# LOC_Os03g64210 – 60 kDa chaperonin alpha subunit, Oryza sativa

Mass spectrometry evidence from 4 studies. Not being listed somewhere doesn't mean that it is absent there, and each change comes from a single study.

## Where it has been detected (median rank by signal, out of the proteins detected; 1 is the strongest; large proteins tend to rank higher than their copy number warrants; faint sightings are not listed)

- leaf (Oryza sativa with Magnaporthe oryzae)	#83 of 2300 (1 study)
- cultured cells	#110 of 1900 (1 study)
- anther	#140 of 1700 (1 study)
- leaf	#1200 of 6600 (2 studies, 70 to 2300)